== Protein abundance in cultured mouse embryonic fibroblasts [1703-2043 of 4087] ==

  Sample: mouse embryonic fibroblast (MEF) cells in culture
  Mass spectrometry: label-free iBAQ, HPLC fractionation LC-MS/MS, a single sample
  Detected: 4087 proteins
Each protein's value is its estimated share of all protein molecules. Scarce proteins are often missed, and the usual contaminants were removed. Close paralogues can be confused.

rank	gene	name	share (ppm)
1703	Pnpt1	Polyribonucleotide nucleotidyltransferase 1, mitochondrial	47
1704	Mbd3	Methyl-CpG-binding domain protein 3	47
1705	Ccdc124	Coiled-coil domain-containing protein 124	47
1706	Galnt1	Polypeptide N-acetylgalactosaminyltransferase 1	47
1707	Acad8	Isobutyryl-CoA dehydrogenase, mitochondrial	47
1708	Kdsr	3-ketodihydrosphingosine reductase	47
1709	Poglut2	Protein O-glucosyltransferase 2	47
1710	Ddx18	ATP-dependent RNA helicase DDX18	47
1711	Minpp1	Multiple inositol polyphosphate phosphatase 1	47
1712	Tom1	Target of Myb1 membrane trafficking protein	47
1713	Atf1	Cyclic AMP-dependent transcription factor ATF-1	47
1714	Arxes2	Adipocyte-related X-chromosome expressed sequence 2	47
1715	Nudcd2	NudC domain-containing protein 2	46
1716	Abcg2	Broad substrate specificity ATP-binding cassette transporter ABCG2	46
1717	Dctn3	Dynactin subunit 3	46
1718	Epdr1	Mammalian ependymin-related protein 1	46
1719	Colec12	Collectin-12	46
1720	Golga2	Golgin subfamily A member 2	46
1721	Ptpn1	Tyrosine-protein phosphatase non-receptor type 1	46
1722	Myo1d	Unconventional myosin-Id	46
1723	Nup43	Nucleoporin Nup43	46
1724	Pcyox1l	Prenylcysteine oxidase 1-like	46
1725	Mrps28	Small ribosomal subunit protein bS1m	45
1726	Mia3	Transport and Golgi organization protein 1 homolog	45
1727	Gadd45gip1	Large ribosomal subunit protein mL64	45
1728	Mtco1	Cytochrome c oxidase subunit 1	45
1729	Cbr4	3-oxoacyl-[acyl-carrier-protein] reductase	45
1730	Map7d1	MAP7 domain-containing protein 1	45
1731	Cst3	Cystatin-C	45
1732	Nme4	Nucleoside diphosphate kinase, mitochondrial	45
1733	Rabac1	Prenylated Rab acceptor protein 1	45
1734	Nutf2	Nuclear transport factor 2	45
1735	Ap1m1	AP-1 complex subunit mu-1	45
1736	Atp6ap1	V-type proton ATPase subunit S1	45
1737	Ccn5	CCN family member 5	45
1738	Tra2a	Transformer-2 protein homolog alpha	45
1739	Cbx1	Chromobox protein homolog 1	45
1740	Rap1a	Ras-related protein Rap-1A	45
1741	Sqstm1	Sequestosome-1	44
1742	Kdelr3	ER lumen protein-retaining receptor 3	44
1743	Cops8	COP9 signalosome complex subunit 8	44
1744	Pdhx	Pyruvate dehydrogenase protein X component, mitochondrial	44
1745	Hpcal1	Hippocalcin-like protein 1	44
1746	Pcnp	PEST proteolytic signal-containing nuclear protein	44
1747	Dpy19l1	Protein C-mannosyl-transferase DPY19L1	44
1748	Myh14	Myosin-14	44
1749	Mrpl40	Large ribosomal subunit protein mL40	44
1750	Mrpl55	Large ribosomal subunit protein mL55	44
1751	Qpctl	Glutaminyl-peptide cyclotransferase-like protein	44
1752	Tollip	Toll-interacting protein	44
1753	Sgcd	Delta-sarcoglycan	44
1754	Atp6v1h	V-type proton ATPase subunit H	44
1755	Nexn	Nexilin	44
1756	Pcmt1	Protein-L-isoaspartate(D-aspartate) O-methyltransferase	44
1757	Commd3	COMM domain-containing protein 3	44
1758	Rbms1	RNA-binding motif, single-stranded-interacting protein 1	43
1759	Fdxr	NADPH:adrenodoxin oxidoreductase, mitochondrial	43
1760	Sh3bgrl3	SH3 domain-binding glutamic acid-rich-like protein 3	43
1761	Ccdc90b	Coiled-coil domain-containing protein 90B, mitochondrial	43
1762	Fads2	Acyl-CoA 6-desaturase	43
1763	Ppid	Peptidyl-prolyl cis-trans isomerase D	43
1764	Ccdc102a	Coiled-coil domain-containing protein 102A	43
1765	Glb1	Beta-galactosidase	43
1766	Ppt1	Palmitoyl-protein thioesterase 1	43
1767	Dnajc8	DnaJ homolog subfamily C member 8	43
1768	Sec23ip	SEC23-interacting protein	43
1769	Yif1a	Protein YIF1A	43
1770	Mob1b	MOB kinase activator 1B	42
1771	Fam20b	Glycosaminoglycan xylosylkinase	42
1772	Mrps24	Small ribosomal subunit protein uS3m	42
1773	Derl1	Derlin-1	42
1774	Snx4	Sorting nexin-4	42
1775	Slc16a1	Monocarboxylate transporter 1	42
1776	Mrps9	Small ribosomal subunit protein uS9m	42
1777	Bckdha	2-oxoisovalerate dehydrogenase subunit alpha, mitochondrial	42
1778	Crkl	Crk-like protein	42
1779	Lpcat3	Lysophospholipid acyltransferase 5	42
1780	Mtnd1	NADH-ubiquinone oxidoreductase chain 1	42
1781	Ndc1	Nucleoporin NDC1	42
1782	Ncoa5	Nuclear receptor coactivator 5	42
1783	Mtfr1l	Mitochondrial fission regulator 1-like	42
1784	Col3a1	Collagen alpha-1(III) chain	42
1785	Slc7a6	Y+L amino acid transporter 2	42
1786	Tm9sf1	Transmembrane 9 superfamily member 1	42
1787	H2ac21	Histone H2A type 2-B	42
1788	Hsdl2	Hydroxysteroid dehydrogenase-like protein 2	42
1789	Mff	Mitochondrial fission factor	41
1790	Fam136a	Protein FAM136A	41
1791	Stx6	Syntaxin-6	41
1792	Mrps2	Small ribosomal subunit protein uS2m	41
1793	Golm1	Golgi membrane protein 1	41
1794	Col5a2	Collagen alpha-2(V) chain	41
1795	Fkbp4	Peptidyl-prolyl cis-trans isomerase FKBP4	41
1796	Mrpl41	Large ribosomal subunit protein mL41	41
1797	Mme	Neprilysin	41
1798	Rpa3	Replication protein A 14 kDa subunit	41
1799	Grhpr	Glyoxylate reductase/hydroxypyruvate reductase	41
1800	Srrm2	Serine/arginine repetitive matrix protein 2	41
1801	Timp1	Metalloproteinase inhibitor 1	41
1802	Ppa1	Inorganic pyrophosphatase	41
1803	Snw1	SNW domain-containing protein 1	41
1804	Psme1	Proteasome activator complex subunit 1	41
1805	Crat	Carnitine O-acetyltransferase	41
1806	Golph3	Golgi phosphoprotein 3	40
1807	Mrpl53	Large ribosomal subunit protein mL53	40
1808	Scyl1	N-terminal kinase-like protein	40
1809	Dbt	Lipoamide acyltransferase component of branched-chain alpha-keto acid dehydrogenase complex, mitochondrial	40
1810	Acot2	Acyl-coenzyme A thioesterase 2, mitochondrial	40
1811	Cdc34	Ubiquitin-conjugating enzyme E2 R1	40
1812	Pcdhga4	Protocadherin gamma-A4	40
1813	Pcbd2	Pterin-4-alpha-carbinolamine dehydratase 2	40
1814	Map4k5	Mitogen-activated protein kinase kinase kinase kinase 5	40
1815	Rnf213	E3 ubiquitin-protein ligase RNF213	40
1816	Top2a	DNA topoisomerase 2-alpha	40
1817	Cisd3	CDGSH iron-sulfur domain-containing protein 3, mitochondrial	40
1818	Trip6	Thyroid receptor-interacting protein 6	40
1819	Idi1	Isopentenyl-diphosphate Delta-isomerase 1	40
1820	Ahcy	Adenosylhomocysteinase	39
1821	Ddb1	DNA damage-binding protein 1	39
1822	Mrto4	mRNA turnover protein 4 homolog	39
1823	Carhsp1	Calcium-regulated heat stable protein 1	39
1824	Stub1	E3 ubiquitin-protein ligase CHIP	39
1825	Tmed4	Transmembrane emp24 domain-containing protein 4	39
1826	Kpna6	Importin subunit alpha-7	39
1827	Dap3	Small ribosomal subunit protein mS29	39
1828	Ccn1	CCN family member 1	39
1829	Fam50a	Protein FAM50A	39
1830	Ilvbl	2-hydroxyacyl-CoA lyase 2	39
1831	Gart	Trifunctional purine biosynthetic protein adenosine-3	39
1832	Ftsj3	pre-rRNA 2'-O-ribose RNA methyltransferase FTSJ3	39
1833	Pak2	Serine/threonine-protein kinase PAK 2	39
1834	Larp1	La-related protein 1	39
1835	Pitpnb	Phosphatidylinositol transfer protein beta isoform	38
1836	Pelp1	Proline-, glutamic acid- and leucine-rich protein 1	38
1837	Yes1	Tyrosine-protein kinase Yes	38
1838	Bola1	BolA-like protein 1	38
1839	Kct2	Keratinocyte-associated transmembrane protein 2	38
1840	Vamp7	Vesicle-associated membrane protein 7	38
1841	Ankfy1	Rabankyrin-5	38
1842	Arsa	Arylsulfatase A	38
1843	Dclk1	Serine/threonine-protein kinase DCLK1	38
1844	Creld1	Protein disulfide isomerase Creld1	38
1845	Smarcd2	SWI/SNF-related matrix-associated actin-dependent regulator of chromatin subfamily D member 2	38
1846	Mrpl15	Large ribosomal subunit protein uL15m	38
1847	Mrpl10	Large ribosomal subunit protein uL10m	38
1848	Akap1	A-kinase anchor protein 1, mitochondrial	38
1849	Lmod1	Leiomodin-1	38
1850	Ube2m	NEDD8-conjugating enzyme Ubc12	38
1851	Ptcd3	Small ribosomal subunit protein mS39	38
1852	Aaas	Aladin	38
1853	Lpgat1	Acyl-CoA:lysophosphatidylglycerol acyltransferase 1	38
1854	Adam9	Disintegrin and metalloproteinase domain-containing protein 9	38
1855	Numa1	Nuclear mitotic apparatus protein 1	38
1856	Npepps	Puromycin-sensitive aminopeptidase	38
1857	Poldip3	Polymerase delta-interacting protein 3	37
1858	Ghitm	Growth hormone-inducible transmembrane protein	37
1859	Csnk2a2	Casein kinase II subunit alpha'	37
1860	Rab33b	Ras-related protein Rab-33B	37
1861	Cyfip1	Cytoplasmic FMR1-interacting protein 1	37
1862	Hcfc1	Host cell factor 1	37
1863	Cpne1	Copine-1	37
1864	Iscu	Iron-sulfur cluster assembly enzyme ISCU	37
1865	Dnajb12	DnaJ homolog subfamily B member 12	37
1866	Mfsd10	Major facilitator superfamily domain-containing protein 10	37
1867	Mrpl54	Large ribosomal subunit protein mL54	37
1868	Sptlc2	Serine palmitoyltransferase 2	37
1869	Prrc2c	Protein PRRC2C	37
1870	Snx18	Sorting nexin-18	37
1871	Afg3l2	Mitochondrial inner membrane m-AAA protease component AFG3L2	37
1872	Mrpl1	Large ribosomal subunit protein uL1m	37
1873	Hspg2	Basement membrane-specific heparan sulfate proteoglycan core protein	37
1874	Ddx3y	ATP-dependent RNA helicase DDX3Y	37
1875	Dtymk	Thymidylate kinase	37
1876	Dnajb4	DnaJ homolog subfamily B member 4	37
1877	Dnaja3	DnaJ homolog subfamily A member 3, mitochondrial	37
1878	Rab8b	Ras-related protein Rab-8B	37
1879	Plekho2	Pleckstrin homology domain-containing family O member 2	37
1880	Comtd1	Catechol O-methyltransferase domain-containing protein 1	37
1881	Mocs3	Adenylyltransferase and sulfurtransferase MOCS3	37
1882	Cops6	COP9 signalosome complex subunit 6	37
1883	Emc3	ER membrane protein complex subunit 3	37
1884	Smn1	Survival motor neuron protein	37
1885	Slc11a2	Natural resistance-associated macrophage protein 2	37
1886	Agpat4	1-acyl-sn-glycerol-3-phosphate acyltransferase delta	37
1887	Slc44a2	Choline transporter-like protein 2	37
1888	Dctn4	Dynactin subunit 4	37
1889	Cks2	Cyclin-dependent kinases regulatory subunit 2	37
1890	Atic	Bifunctional purine biosynthesis protein ATIC	36
1891	Cept1	Choline/ethanolaminephosphotransferase 1	36
1892	Cd302	CD302 antigen	36
1893	Gulp1	PTB domain-containing engulfment adapter protein 1	36
1894	Pdlim2	PDZ and LIM domain protein 2	36
1895	Mrpl47	Large ribosomal subunit protein uL29m	36
1896	Nup133	Nuclear pore complex protein Nup133	36
1897	Smc3	Structural maintenance of chromosomes protein 3	36
1898	Ifi204	Interferon-activable protein 204	36
1899	Pycr1	Pyrroline-5-carboxylate reductase 1, mitochondrial	36
1900	Os9	Protein OS-9	36
1901	Lrrc15	Leucine-rich repeat-containing protein 15	36
1902	Ankrd46	Ankyrin repeat domain-containing protein 46	36
1903	Lrrfip2	Leucine-rich repeat flightless-interacting protein 2	36
1904	Pam16	Mitochondrial import inner membrane translocase subunit TIM16	36
1905	Phldb2	Pleckstrin homology-like domain family B member 2	36
1906	Eef1e1	Eukaryotic translation elongation factor 1 epsilon-1	36
1907	Ufsp2	Ufm1-specific protease 2	36
1908	Timm10	Mitochondrial import inner membrane translocase subunit Tim10	36
1909	Mthfd2	Bifunctional methylenetetrahydrofolate dehydrogenase/cyclohydrolase, mitochondrial	36
1910	Ppp2r2a	Serine/threonine-protein phosphatase 2A 55 kDa regulatory subunit B alpha isoform	36
1911	Pitpna	Phosphatidylinositol transfer protein alpha isoform	36
1912	Stau1	Double-stranded RNA-binding protein Staufen homolog 1	35
1913	Ufl1	E3 UFM1-protein ligase 1	35
1914	Tcerg1	Transcription elongation regulator 1	35
1915	Pdxdc1	Pyridoxal-dependent decarboxylase domain-containing protein 1	35
1916	Chordc1	Cysteine and histidine-rich domain-containing protein 1	35
1917	Pcca	Propionyl-CoA carboxylase alpha chain, mitochondrial	35
1918	Nup98	Nuclear pore complex protein Nup98-Nup96	35
1919	Cnpy3	Protein canopy homolog 3	35
1920	Gnl3	Guanine nucleotide-binding protein-like 3	35
1921	Fdft1	Squalene synthase	35
1922	Acp2	Lysosomal acid phosphatase	35
1923	Rpl7l1	Large ribosomal subunit protein uL30-like 1	35
1924	Ipo9	Importin-9	35
1925	Lmnb2	Lamin-B2	35
1926	Selenon	Selenoprotein N	35
1927	Rbx1	E3 ubiquitin-protein ligase RBX1	35
1928	Csnk1a1	Casein kinase I isoform alpha	35
1929	Klc1	Kinesin light chain 1	35
1930	Strn3	Striatin-3	35
1931	Map2k1	Dual specificity mitogen-activated protein kinase kinase 1	35
1932	Vmp1	Vacuole membrane protein 1	35
1933	Selenoh	Selenoprotein H	35
1934	Wdr45b	WD repeat domain phosphoinositide-interacting protein 3	35
1935	Mrpl37	Large ribosomal subunit protein mL37	35
1936	Flii	Protein flightless-1 homolog	35
1937	Gcsh	Glycine cleavage system H protein, mitochondrial	34
1938	Hacl1	2-hydroxyacyl-CoA lyase 1	34
1939	Anp32e	Acidic leucine-rich nuclear phosphoprotein 32 family member E	34
1940	Tram1	Translocating chain-associated membrane protein 1	34
1941	Pgls	6-phosphogluconolactonase	34
1942	Usp7	Ubiquitin carboxyl-terminal hydrolase 7	34
1943	Cmtm7	CKLF-like MARVEL transmembrane domain-containing protein 7	34
1944	Slc1a5	Neutral amino acid transporter B(0)	34
1945	Wdr82	WD repeat-containing protein 82	34
1946	Kctd5	BTB/POZ domain-containing protein KCTD5	34
1947	Ccar1	Cell division cycle and apoptosis regulator protein 1	34
1948	Larp4	La-related protein 4	34
1949	Srm	Spermidine synthase	34
1950	Pfdn1	Prefoldin subunit 1	34
1951	Specc1	Cytospin-B	34
1952	Rrs1	Ribosome biogenesis regulatory protein homolog	34
1953	Eif1a	Eukaryotic translation initiation factor 1A	34
1954	Sccpdh	Saccharopine dehydrogenase-like oxidoreductase	34
1955	Lsm14a	Protein LSM14 homolog A	34
1956	Snx2	Sorting nexin-2	34
1957	Mrpl17	Large ribosomal subunit protein bL17m	34
1958	Acp6	Lysophosphatidic acid phosphatase type 6	34
1959	Psat1	Phosphoserine aminotransferase	34
1960	Ormdl2	ORM1-like protein 2	34
1961	Cotl1	Coactosin-like protein	33
1962	Rpp25l	Ribonuclease P protein subunit p25-like protein	33
1963	Pxdn	Peroxidasin homolog	33
1964	Slc25a10	Mitochondrial dicarboxylate carrier	33
1965	Lnpep	Leucyl-cystinyl aminopeptidase	33
1966	Rbpms2	RNA-binding protein with multiple splicing 2	33
1967	Nup160	Nuclear pore complex protein Nup160	33
1968	Ranbp2	E3 SUMO-protein ligase RanBP2	33
1969	Coq6	Ubiquinone biosynthesis monooxygenase COQ6, mitochondrial	33
1970	Mrpl46	Large ribosomal subunit protein mL46	33
1971	Cbr2	Carbonyl reductase [NADPH] 2	33
1972	Fndc3a	Fibronectin type-III domain-containing protein 3A	33
1973	Ssrp1	FACT complex subunit SSRP1	33
1974	Papss1	Bifunctional 3'-phosphoadenosine 5'-phosphosulfate synthase 1	33
1975	Cops2	COP9 signalosome complex subunit 2	33
1976	Echdc2	Enoyl-CoA hydratase domain-containing protein 2, mitochondrial	33
1977	Smarcb1	SWI/SNF-related matrix-associated actin-dependent regulator of chromatin subfamily B member 1	33
1978	Mrpl13	Large ribosomal subunit protein uL13m	33
1979	Selenot	Thioredoxin reductase-like selenoprotein T	32
1980	Rfc3	Replication factor C subunit 3	32
1981	Mrpl42	Large ribosomal subunit protein mL42	32
1982	Mapk3	Mitogen-activated protein kinase 3	32
1983	Prrc1	Protein PRRC1	32
1984	Ggcx	Vitamin K-dependent gamma-carboxylase	32
1985	Hsph1	Heat shock protein 105 kDa	32
1986	Gid8	Glucose-induced degradation protein 8 homolog	32
1987	Itm2a	Integral membrane protein 2A	32
1988	Tjp1	Tight junction protein 1	32
1989	Pum3	Pumilio homolog 3	32
1990	Atxn10	Ataxin-10	32
1991	Gtf2i	General transcription factor II-I	32
1992	Ap3b1	AP-3 complex subunit beta-1	32
1993	Mrpl28	Large ribosomal subunit protein bL28m	32
1994	Sephs1	Selenide, water dikinase 1	32
1995	Cmc2	COX assembly mitochondrial protein 2 homolog	32
1996	Tbrg4	FAST kinase domain-containing protein 4	32
1997	Opa1	Dynamin-like GTPase OPA1, mitochondrial	32
1998	Ctsh	Pro-cathepsin H	32
1999	Pdcd6	Programmed cell death protein 6	32
2000	Pkd2	Polycystin-2	32
2001	Bcas2	Pre-mRNA-splicing factor SPF27	32
2002	Wdr12	Ribosome biogenesis protein WDR12	32
2003	Mrps12	Small ribosomal subunit protein uS12m	32
2004	Cdk4	Cyclin-dependent kinase 4	32
2005	Mrpl39	Large ribosomal subunit protein mL39	32
2006	Txndc17	Thioredoxin domain-containing protein 17	32
2007	Shoc2	Leucine-rich repeat protein SHOC-2	32
2008	Isca1	Iron-sulfur cluster assembly 1 homolog, mitochondrial	32
2009	Gfm2	Ribosome-releasing factor 2, mitochondrial	32
2010	Nploc4	Nuclear protein localization protein 4 homolog	31
2011	Src	Proto-oncogene tyrosine-protein kinase Src	31
2012	Mrpl58	Large ribosomal subunit protein mL62	31
2013	Stk24	Serine/threonine-protein kinase 24	31
2014	Rprd1b	Regulation of nuclear pre-mRNA domain-containing protein 1B	31
2015	Sorbs1	Sorbin and SH3 domain-containing protein 1	31
2016	Naa15	N-alpha-acetyltransferase 15, NatA auxiliary subunit	31
2017	Commd8	COMM domain-containing protein 8	31
2018	Angptl2	Angiopoietin-related protein 2	31
2019	Lactb	Serine beta-lactamase-like protein LACTB, mitochondrial	31
2020	Hspa14	Heat shock 70 kDa protein 14	31
2021	Prep	Prolyl endopeptidase	31
2022	Dnmt1	DNA (cytosine-5)-methyltransferase 1	31
2023	Gpaa1	GPI-anchor transamidase component GPAA1	31
2024	Usp14	Ubiquitin carboxyl-terminal hydrolase 14	31
2025	Mta1	Metastasis-associated protein MTA1	31
2026	Stmn2	Stathmin-2	31
2027	Cul3	Cullin-3	31
2028	Slc12a4	Solute carrier family 12 member 4	31
2029	Hars2	Histidine--tRNA ligase, mitochondrial	31
2030	Parvb	Beta-parvin	31
2031	Mrpl16	Large ribosomal subunit protein uL16m	31
2032	Cops4	COP9 signalosome complex subunit 4	31
2033	Psmd5	26S proteasome non-ATPase regulatory subunit 5	31
2034	Atxn2	Ataxin-2	31
2035	Chmp6	Charged multivesicular body protein 6	31
2036	Acsl3	Fatty acid CoA ligase Acsl3	31
2037	Tap1	Antigen peptide transporter 1	30
2038	Hdhd3	Haloacid dehalogenase-like hydrolase domain-containing protein 3	30
2039	Mmp2	72 kDa type IV collagenase	30
2040	Polr2i	DNA-directed RNA polymerase II subunit RPB9	30
2041	Ehd4	EH domain-containing protein 4	30
2042	Pes1	Pescadillo homolog	30
2043	Abcc1	Multidrug resistance-associated protein 1	30